== Transaldolase (taldo1), Xenopus tropicalis ==

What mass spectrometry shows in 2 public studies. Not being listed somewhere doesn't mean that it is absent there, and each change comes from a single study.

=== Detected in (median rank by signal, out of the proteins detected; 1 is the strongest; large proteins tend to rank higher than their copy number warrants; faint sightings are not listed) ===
- toe tip with claw | #130 of 2100 (1 study)
- toe tip | #200 of 2300 (1 study)
- embryo | #230 of 1900 (1 study)
- back skin | #260 of 2100 (1 study)

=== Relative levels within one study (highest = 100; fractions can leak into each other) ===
- toe tip with claw 100, toe tip 55, back skin 49

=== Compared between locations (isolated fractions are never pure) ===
- clawed inner toe tips vs back skin, in Xenopus tropicalis: 2× higher (n=3)